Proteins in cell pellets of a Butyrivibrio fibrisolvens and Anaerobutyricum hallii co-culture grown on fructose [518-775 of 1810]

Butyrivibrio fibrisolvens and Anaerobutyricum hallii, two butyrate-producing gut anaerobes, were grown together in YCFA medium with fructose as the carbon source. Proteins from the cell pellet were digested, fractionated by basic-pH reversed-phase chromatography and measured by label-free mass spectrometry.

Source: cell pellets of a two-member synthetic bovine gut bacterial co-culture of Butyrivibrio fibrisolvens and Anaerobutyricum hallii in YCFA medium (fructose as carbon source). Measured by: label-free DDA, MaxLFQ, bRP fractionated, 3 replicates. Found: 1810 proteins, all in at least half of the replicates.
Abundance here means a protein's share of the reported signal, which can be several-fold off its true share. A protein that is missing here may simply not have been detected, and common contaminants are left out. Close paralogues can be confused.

518. WP_021906798.1 – aspartate carbamoyltransferase — 0.037%
519. SHI26001.1 – Fe-S cluster assembly protein SufB — 0.037%
520. SHH53941.1 – peptide/nickel transport system substrate-binding protein — 0.037%
521. SHI40302.1 – protein CcmA, bactofilin family — 0.037%
522. SHI12994.1 – UDPglucose 6-dehydrogenase — 0.036%
523. SHH02919.1 – dihydroxy-acid dehydratase — 0.036%
524. WP_021907125.1 – hypothetical protein — 0.036%
525. WP_021907224.1 – ribosome recycling factor — 0.036%
526. SHI20366.1 – GDP-L-fucose synthase — 0.036%
527. SHI25997.1 – Uncharacterized protein family (UPF0051) — 0.036%
528. SHI84769.1 – electron transport complex protein RnfD — 0.036%
529. SHI94361.1 – diamine N-acetyltransferase — 0.036%
530. WP_021906718.1 – IMP dehydrogenase — 0.036%
531. SHI13905.1 – arabinoxylan arabinofuranohydrolase — 0.036%
532. WP_096241110.1 – rod shape-determining protein — 0.036%
533. SHH42051.1 – zinc-ribbon domain-containing protein — 0.036%
534. SHJ10246.1 – glutamine synthetase — 0.036%
535. SHI22849.1 – Chromosome partitioning ATPase, Mrp family, contains Fe-S cluster — 0.035%
536. SHI04586.1 – Spore germination protein YaaH — 0.035%
537. WP_096239531.1 – PTS mannose/fructose/sorbose transporter family subunit IID from Anaerobutyricum hallii — 0.035%
538. WP_021907780.1 – glucose-6-phosphate isomerase from Anaerobutyricum hallii — 0.035%
539. SHI26124.1 – DNA-binding response regulator, OmpR family, contains REC and winged-helix (wHTH) domain — 0.035%
540. WP_096239080.1 – proline--tRNA ligase from Anaerobutyricum hallii — 0.035%
541. WP_096240845.1 – 4-hydroxy-tetrahydrodipicolinate synthase from Anaerobutyricum hallii — 0.035%
542. WP_096240249.1 – polyribonucleotide nucleotidyltransferase — 0.035%
543. SHI70739.1 – cellobiose phosphorylase — 0.035%
544. SHH89561.1 – Cytidylate kinase — 0.035%
545. SHI03862.1 – undecaprenyl-phosphate 4-deoxy-4-formamido-L-arabinose transferase — 0.035%
546. SHH94308.1 – RNA polymerase Rpb6 — 0.035%
547. SHI25959.1 – 1,4-alpha-glucan branching enzyme — 0.034%
548. SHI03827.1 – NDP-sugar epimerase, includes UDP-GlcNAc-inverting 4,6-dehydratase FlaA1 and capsular polysaccharide biosynthesis protein EpsC — 0.034%
549. SHI59895.1 – transcriptional regulator, ArgR family — 0.034%
550. WP_021907691.1 – dihydroxyacetone kinase subunit L — 0.034%
551. SHI20535.1 – carbohydrate diacid regulator — 0.034%
552. WP_096241194.1 – pyruvate kinase from Anaerobutyricum hallii — 0.034%
553. SHH12371.1 – ABC-type glycerol-3-phosphate transport system, substrate-binding protein — 0.034%
554. SHI18877.1 – hypothetical protein SAMN02745229_01983 — 0.034%
555. WP_021907411.1 – Mrp/NBP35 family ATP-binding protein from Anaerobutyricum hallii — 0.034%
556. SHI18868.1 – GAF domain-containing protein — 0.034%
557. WP_096241213.1 – DNA-directed RNA polymerase subunit beta' — 0.034%
558. SHI25345.1 – cysteinyl-tRNA synthetase — 0.034%
559. WP_021908157.1 – phosphoribosylaminoimidazolecarboxamide formyltransferase — 0.034%
560. SHH48013.1 – signal recognition particle subunit FFH/SRP54 (srp54) — 0.034%
561. SHI95652.1 – asparagine synthase (glutamine-hydrolysing) — 0.034%
562. SHH02117.1 – hypothetical protein SAMN02745229_00015 — 0.034%
563. SHI42405.1 – endo-1,4-beta-xylanase — 0.034%
564. SHI43823.1 – dihydroorotase — 0.034%
565. WP_021907152.1 – electron transfer flavoprotein subunit alpha/FixB family protein — 0.034%
566. SHH84669.1 – NAD(P)H-dependent flavin oxidoreductase YrpB, nitropropane dioxygenase family — 0.033%
567. SHI03632.1 – UDP-N-acetylglucosamine 4-epimerase — 0.033%
568. WP_021908261.1 – acetyl-CoA carboxylase biotin carboxylase subunit — 0.033%
569. SHI88619.1 – UDP-N-acetylglucosamine 2-epimerase (non-hydrolysing) — 0.033%
570. SHI11186.1 – hypothetical protein SAMN02745229_01472 — 0.033%
571. WP_021906398.1 – sulfide/dihydroorotate dehydrogenase-like FAD/NAD-binding protein — 0.033%
572. SHI20062.1 – D-alanine-D-alanine ligase — 0.033%
573. SHI73318.1 – DNA-binding transcriptional activator of the SARP family — 0.033%
574. WP_096239362.1 – trigger factor from Anaerobutyricum hallii — 0.033%
575. SHI20855.1 – hypothetical protein SAMN02745229_02096 — 0.033%
576. WP_096240912.1 – threonine synthase from Anaerobutyricum hallii — 0.033%
577. SHI25359.1 – 23S rRNA (guanosine2251-2'-O)-methyltransferase — 0.033%
578. SHH14493.1 – hypothetical protein SAMN02745229_00347 — 0.033%
579. SHI11586.1 – transcriptional regulator, TetR family — 0.033%
580. SHI25366.1 – large subunit ribosomal protein L31 — 0.033%
581. WP_021907023.1 – fructose-6-phosphate aldolase — 0.033%
582. SHI11709.1 – LPXTG-motif cell wall anchor domain-containing protein/fimbrial isopeptide formation D2 domain-containing protein — 0.032%
583. SHI84443.1 – cytidylate kinase — 0.032%
584. WP_096240271.1 – phosphoribosylformylglycinamidine synthase from Anaerobutyricum hallii — 0.032%
585. WP_096239525.1 – nickel-dependent lactate racemase from Anaerobutyricum hallii — 0.032%
586. SHH94175.1 – starch synthase — 0.032%
587. WP_096240523.1 – 23S rRNA (guanosine(2251)-2'-O)-methyltransferase RlmB from Anaerobutyricum hallii — 0.032%
588. SHI20416.1 – hypothetical protein SAMN02745229_02050 — 0.032%
589. SHI72678.1 – two-component system, chemotaxis family, response regulator CheY — 0.032%
590. SHI15579.1 – Protein of unknown function — 0.032%
591. SHI11229.1 – molecular chaperone HtpG — 0.032%
592. SHI15118.1 – CoA-substrate-specific enzyme activase, putative — 0.032%
593. SHI97349.1 – hypothetical protein SAMN02745229_03920 — 0.032%
594. SHH52657.1 – 1-phosphofructokinase — 0.032%
595. SHJ06027.1 – transcriptional attenuator, LytR family — 0.032%
596. SHH56267.1 – tripartite ATP-independent transporter solute receptor, DctP family — 0.032%
597. SHI56639.1 – chromosome partitioning protein — 0.032%
598. WP_005347562.1 – DUF1667 domain-containing protein — 0.032%
599. SHH87656.1 – PmbA protein — 0.031%
600. SHH13764.1 – Thioredoxin reductase — 0.031%
601. SHI35976.1 – carbamate kinase — 0.031%
602. SHI80579.1 – phosphoserine phosphatase — 0.031%
603. SHI46249.1 – glutamine synthetase — 0.031%
604. WP_005347536.1 – 30S ribosomal protein S17 from Anaerobutyricum hallii — 0.031%
605. SHI28465.1 – UDP-galactopyranose mutase — 0.031%
606. SHI29492.1 – raffinose/stachyose/melibiose transport system substrate-binding protein — 0.031%
607. SHI71090.1 – carboxypeptidase Taq — 0.031%
608. SHI11929.1 – histidyl-tRNA synthetase — 0.031%
609. WP_096239082.1 – peptidylprolyl isomerase — 0.031%
610. WP_021906989.1 – 3-phosphoserine/phosphohydroxythreonine transaminase — 0.031%
611. SHH03514.1 – phosphate starvation-inducible protein PhoH — 0.031%
612. SHI11792.1 – RNA polymerase primary sigma factor — 0.031%
613. WP_096240738.1 – dihydroorotate dehydrogenase — 0.03%
614. SHI25252.1 – Uncharacterized membrane-anchored protein YitT, contains DUF161 and DUF2179 domains — 0.03%
615. SHH06861.1 – multiple sugar transport system substrate-binding protein — 0.03%
616. SHI27131.1 – translation initiation factor IF-1 — 0.03%
617. SHH68815.1 – 3-methyl-2-oxobutanoate hydroxymethyltransferase — 0.03%
618. SHH82920.1 – anthranilate synthase component 1 — 0.03%
619. SHI70475.1 – XTP/dITP diphosphohydrolase — 0.03%
620. WP_096239610.1 – transcription termination/antitermination protein NusA from Anaerobutyricum hallii — 0.03%
621. SHI05075.1 – NAD-dependent deacetylase — 0.03%
622. SHH54537.1 – hypothetical protein SAMN02745229_00632 — 0.03%
623. WP_096240525.1 – cysteine--tRNA ligase from Anaerobutyricum hallii — 0.03%
624. SHI55562.1 – alpha-N-arabinofuranosidase — 0.029%
625. SHI92308.1 – homoserine dehydrogenase — 0.029%
626. SHH03040.1 – preprotein translocase subunit YajC — 0.029%
627. SHH87936.1 – MutS domain V — 0.029%
628. SHI73211.1 – 2-C-methyl-D-erythritol 4-phosphate cytidylyltransferase — 0.029%
629. SHI25246.1 – ATP-binding cassette, subfamily B — 0.029%
630. SHI13394.1 – ABC-type multidrug transport system, ATPase and permease component — 0.029%
631. SHI20000.1 – Uncharacterized conserved protein, contains tandem ACT domains — 0.029%
632. WP_096241174.1 – substrate-binding domain-containing protein from Anaerobutyricum hallii — 0.029%
633. SHH68784.1 – pantoate--beta-alanine ligase — 0.029%
634. WP_005343674.1 – 50S ribosomal protein L27 — 0.029%
635. WP_096239108.1 – glutamine--fructose-6-phosphate transaminase (isomerizing) from Anaerobutyricum hallii — 0.029%
636. SHI22842.1 – 3-isopropylmalate/(R)-2-methylmalate dehydratase small subunit — 0.029%
637. WP_096240734.1 – phosphoribosylformylglycinamidine cyclo-ligase from Anaerobutyricum hallii — 0.029%
638. SHI96412.1 – Membrane protease subunit, stomatin/prohibitin family, contains C-terminal Zn-ribbon domain — 0.029%
639. SHI31303.1 – 4Fe-4S single cluster domain-containing protein — 0.028%
640. SHI43537.1 – starch phosphorylase — 0.028%
641. SHI47346.1 – carbamoyl-phosphate synthase small subunit — 0.028%
642. SHI59518.1 – NusB antitermination factor — 0.028%
643. WP_096240932.1 – leucine--tRNA ligase — 0.028%
644. SHI98268.1 – GTP-binding protein — 0.028%
645. SHI03337.1 – N-acetylneuraminate synthase — 0.028%
646. SHI55471.1 – beta-galactosidase — 0.028%
647. WP_096241302.1 – propanediol/glycerol family dehydratase medium subunit from Anaerobutyricum hallii — 0.028%
648. WP_096240381.1 – putative manganese-dependent inorganic diphosphatase from Anaerobutyricum hallii — 0.028%
649. SHI95775.1 – glutamine synthetase — 0.028%
650. SHI13950.1 – [FeFe] hydrogenase, group B1/B3 — 0.028%
651. SHH43197.1 – TIGR03943 family protein — 0.028%
652. SHI46748.1 – ATP-dependent Clp protease ATP-binding subunit ClpC — 0.028%
653. SHH88629.1 – peptidase T — 0.028%
654. SHH13721.1 – CxxC motif-containing protein — 0.028%
655. SHI25488.1 – DNA-binding response regulator, OmpR family, contains REC and winged-helix (wHTH) domain — 0.028%
656. SHI80502.1 – RND family efflux transporter, MFP subunit — 0.028%
657. SHI17648.1 – raffinose/stachyose/melibiose transport system permease protein — 0.028%
658. WP_005344024.1 – 30S ribosomal protein S6 — 0.028%
659. SHJ07053.1 – hypothetical protein SAMN02745229_04058 — 0.028%
660. SHI25410.1 – EDD domain protein, DegV family — 0.028%
661. SHH84378.1 – NAD(P)H dehydrogenase (quinone) — 0.028%
662. SHH87911.1 – 5-methylthioadenosine/S-adenosylhomocysteine deaminase — 0.027%
663. SHI12732.1 – Cellulose biosynthesis protein BcsQ — 0.027%
664. SHH85093.1 – putative aldouronate transport system permease protein — 0.027%
665. SHH85517.1 – 4-methyl-5(b-hydroxyethyl)-thiazole monophosphate biosynthesis — 0.027%
666. SHI13248.1 – HPr Serine kinase C-terminal domain-containing protein — 0.027%
667. WP_005344623.1 – 30S ribosomal protein S11 — 0.027%
668. SHI20070.1 – dipeptidase — 0.027%
669. SHI90179.1 – methionyl-tRNA formyltransferase — 0.027%
670. SHH82445.1 – diaminopimelate decarboxylase — 0.027%
671. SHI23329.1 – GTP-binding protein — 0.027%
672. WP_096239049.1 – diaminopimelate decarboxylase — 0.027%
673. WP_005343669.1 – 50S ribosomal protein L21 — 0.027%
674. SHH69101.1 – putative multiple sugar transport system permease protein — 0.027%
675. SHH46703.1 – Flavorubredoxin — 0.027%
676. SHI48752.1 – Protein of unknown function — 0.027%
677. SHH12656.1 – oligoendopeptidase, M3 family — 0.027%
678. WP_096240733.1 – phosphoribosylamine--glycine ligase from Anaerobutyricum hallii — 0.027%
679. SHI15358.1 – two-component system, chemotaxis family, sensor kinase CheA — 0.026%
680. SHJ03344.1 – aspartate aminotransferase — 0.026%
681. WP_096241122.1 – NAD(P)/FAD-dependent oxidoreductase from Anaerobutyricum hallii — 0.026%
682. SHI90332.1 – protein phosphatase — 0.026%
683. WP_096238916.1 – serine--tRNA ligase from Anaerobutyricum hallii — 0.026%
684. WP_021907062.1 – iron-containing alcohol dehydrogenase — 0.026%
685. SHI22836.1 – 3-isopropylmalate/(R)-2-methylmalate dehydratase large subunit — 0.026%
686. WP_096241307.1 – glycogen/starch/alpha-glucan phosphorylase — 0.026%
687. SHH94768.1 – prepilin-type N-terminal cleavage/methylation domain-containing protein — 0.026%
688. SHI92452.1 – hypothetical protein SAMN02745229_03847 — 0.026%
689. SHH47599.1 – phosphate:acyl-[acyl carrier protein] acyltransferase — 0.026%
690. SHH45879.1 – simple sugar transport system ATP-binding protein — 0.026%
691. SHJ01108.1 – hypothetical protein SAMN02745229_03969 — 0.026%
692. SHH43070.1 – NAD+ synthase — 0.026%
693. WP_021907914.1 – adenylosuccinate lyase from Anaerobutyricum hallii — 0.026%
694. SHI36380.1 – pyrroline-5-carboxylate reductase — 0.025%
695. WP_096239081.1 – phospho-sugar mutase from Anaerobutyricum hallii — 0.025%
696. SHH13877.1 – Protein of unknown function — 0.025%
697. SHI25865.1 – histidine triad (HIT) family protein — 0.025%
698. SHH55143.1 – TldD protein — 0.025%
699. WP_096239481.1 – ABC transporter substrate-binding protein from Anaerobutyricum hallii — 0.025%
700. SHH88659.1 – tRNA-2-methylthio-N6-dimethylallyladenosine synthase — 0.025%
701. SHH41145.1 – manganese-dependent inorganic pyrophosphatase — 0.025%
702. SHH68108.1 – aminotransferase — 0.025%
703. WP_005347537.1 – 50S ribosomal protein L14 — 0.025%
704. SHI24093.1 – SSU ribosomal protein S21P — 0.024%
705. SHH01657.1 – Uncharacterized protein, UPF0371 family — 0.024%
706. SHH68075.1 – 3'-5' exoribonuclease — 0.024%
707. SHI59363.1 – peptide chain release factor 3 — 0.024%
708. SHH47120.1 – large conductance mechanosensitive channel — 0.024%
709. WP_096240414.1 – 30S ribosomal protein S20 from Anaerobutyricum hallii — 0.024%
710. SHH02806.1 – 1,4-alpha-glucan branching enzyme — 0.024%
711. WP_096238934.1 – cytidylate kinase-like family protein from Anaerobutyricum hallii — 0.024%
712. SHH13802.1 – glycerol-3-phosphate dehydrogenase — 0.024%
713. SHH82864.1 – DNA-directed RNA polymerase, subunit RPC12/RpoP, contains C4-type Zn-finger — 0.024%
714. SHI49958.1 – Nitroreductase — 0.024%
715. WP_096239478.1 – 2,3-bisphosphoglycerate-independent phosphoglycerate mutase — 0.024%
716. SHI34729.1 – Cell fate regulator YaaT, PSP1 superfamily (controls sporulation, competence, biofilm development) — 0.024%
717. SHH41887.1 – orotate phosphoribosyltransferase — 0.024%
718. SHH70512.1 – L-arabinose isomerase — 0.024%
719. SHI23347.1 – nicotinate-nucleotide adenylyltransferase — 0.024%
720. CS3B02G186000.1.cds1 — 0.024%
721. SHI46116.1 – D-methionine transport system ATP-binding protein — 0.024%
722. SHI80460.1 – putative ABC transport system ATP-binding protein — 0.024%
723. SHI38896.1 – thymidylate synthase — 0.024%
724. WP_005347476.1 – ATP synthase F0 subunit C — 0.024%
725. SHH94261.1 – TIGR00255 family protein — 0.024%
726. SHH41036.1 – ribonucrease Y — 0.024%
727. SHI17574.1 – ribosomal-protein-alanine acetyltransferase/tRNA threonylcarbamoyl adenosine modification protein YeaZ,TIGR03725 — 0.024%
728. SHI93735.1 – ABC-type sugar transport system, permease component — 0.024%
729. SHI56946.1 – PhoH-like ATPase — 0.024%
730. SHH88281.1 – Uncharacterized conserved protein, contains FIST_N domain — 0.024%
731. AVO74180.1 – HPr family phosphocarrier protein from Megasphaera elsdenii — 0.023%
732. SHI29196.1 – transcriptional regulator, BadM/Rrf2 family — 0.023%
733. SHI20589.1 – putative protease — 0.023%
734. SHI19994.1 – glucuronate isomerase — 0.023%
735. SHI46371.1 – orotate phosphoribosyltransferase — 0.023%
736. SHH70028.1 – RNA polymerase sigma-70 factor, ECF subfamily — 0.023%
737. SHI95495.1 – amidophosphoribosyltransferase — 0.023%
738. WP_096241283.1 – phosphate acetyltransferase from Anaerobutyricum hallii — 0.023%
739. SHI51755.1 – cell division protease FtsH — 0.023%
740. SHI77667.1 – acetolactate synthase, small subunit — 0.023%
741. SHI96814.1 – chromosome partitioning protein — 0.023%
742. WP_096238924.1 – AMP-binding protein — 0.023%
743. WP_021907745.1 – serine hydroxymethyltransferase — 0.023%
744. SHI70834.1 – multiple sugar transport system permease protein — 0.023%
745. SHI03957.1 – ABC-type multidrug transport system, ATPase and permease component — 0.023%
746. SHH94327.1 – ribosomal protein S12 methylthiotransferase — 0.023%
747. SHI26310.1 – hypothetical protein SAMN02745229_02554 — 0.023%
748. SHI73367.1 – formate/nitrite transporter — 0.023%
749. SHI11899.1 – uridine kinase — 0.023%
750. SHI53666.1 – F-type H+-transporting ATPase subunit epsilon — 0.023%
751. WP_096239363.1 – ATP-dependent Clp endopeptidase proteolytic subunit ClpP from Anaerobutyricum hallii — 0.023%
752. SHH85822.1 – Lysophospholipase L1 — 0.022%
753. SHI25149.1 – hypothetical protein SAMN02745229_02405 — 0.022%
754. SHH68480.1 – galactokinase — 0.022%
755. SHH89006.1 – cell division inhibitor SepF — 0.022%
756. SHI11967.1 – protein of unknown function — 0.022%
757. SHH87993.1 – cell division protease FtsH — 0.022%
758. WP_096241217.1 – cysteine desulfurase NifS from Anaerobutyricum hallii — 0.022%
759. SHI12961.1 – hydrogenase expression/formation protein HypE — 0.022%
760. SHJ07178.1 – Nitroreductase — 0.022%
761. WP_096239873.1 – glutamine synthetase type III from Anaerobutyricum hallii — 0.022%
762. SHI10847.1 – Threonine dehydrogenase — 0.022%
763. SHH70846.1 – ATP-dependent Clp protease ATP-binding subunit ClpX — 0.022%
764. SHH52618.1 – transcriptional regulator, DeoR family — 0.022%
765. SHI03810.1 – dTDP-4-amino-4,6-dideoxygalactose transaminase — 0.022%
766. SHI29034.1 – methionyl aminopeptidase — 0.022%
767. WP_096240385.1 – SEC-C domain-containing protein — 0.022%
768. WP_096239564.1 – elongation factor G from Anaerobutyricum hallii — 0.022%
769. SHH04414.1 – alpha-N-arabinofuranosidase — 0.022%
770. SHI23204.1 – ATP phosphoribosyltransferase — 0.022%
771. SHI28593.1 – ATPase family associated with various cellular activities (AAA) — 0.022%
772. SHH13842.1 – cystathione beta-lyase — 0.022%
773. SHI47113.1 – Glycosidase — 0.022%
774. SHI45374.1 – hypothetical protein SAMN02745229_03103 — 0.021%
775. SHI31071.1 – dTDP-4-amino-4,6-dideoxygalactose transaminase — 0.021%